# TSNARE1, t-SNARE domain-containing protein 1, Homo sapiens [Q96NA8]

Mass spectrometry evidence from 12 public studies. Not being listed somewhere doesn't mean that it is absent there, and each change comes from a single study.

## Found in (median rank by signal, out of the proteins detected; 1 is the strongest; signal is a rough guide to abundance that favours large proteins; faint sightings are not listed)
  NCI-H660 cells — rank 5300 of 9500 (1 study)
  HCT116 cells — rank 6800 of 11000 (1 study)
  LS180 cells — rank 6900 of 11000 (1 study)
  Merkel cell carcinoma xenograft tumor (Homo sapiens with Mus musculus) — rank 7400 of 11000 (1 study)

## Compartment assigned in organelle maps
  nucleus (UniProt gives membrane) — NCI-H727 cells

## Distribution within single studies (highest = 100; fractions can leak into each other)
  HCC1937 cells 100, HCC1569 cells 89, MCF7 cells 77, HCC1187 cells 76, down to BT-549 cells 52
  HCC1419 cells 100, HCC1143 cells 94, SUM149PT cells 82, BT-20 cells 70, down to CAL-51 cells 49
  HCC2157 cells 100, HCC1937 cells 68, HCC1599 cells 61, SUM185PE cells 58, down to BT-549 cells 40
  ALL-SIL cells 100, TANOUE cells 89, MN-60 cells 74, DND-41 cells 73, down to COG-LL-394h cells 14

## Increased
  cultured human cells (FamC set) | Torin vs DMSO | 1.5× (n=4)

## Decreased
  human Calu-3 lung adenocarcinoma cells | alpha variant SARS-CoV-2 (7 days) vs not infected | 1.3× (n=3)
  human PC3 cells | compound T (48 h) vs DMSO | 1.5× (n=3)

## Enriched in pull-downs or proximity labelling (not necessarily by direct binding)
  RNA pull-downs from nuclear extract of human cultured cells | modified AMANZI A RNA pull-down vs sense control RNA pull-down | quantified only in AMANZI A modified (n=3)
  RNA pull-downs from nuclear extract of human cultured cells | unmodified AMANZI A RNA pull-down vs sense control RNA pull-down | quantified only in AMANZI A unmodified (n=3)

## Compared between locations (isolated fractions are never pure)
  Homo sapiens CD4+ T cells | nucleus vs cytosol, resting cells | 2.9× higher (n=3)

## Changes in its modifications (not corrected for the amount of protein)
  S96 phosphorylation (Q96NA8): human DLD-1 cells | 10% serum (10 min) vs untreated | 16× lower (n=4)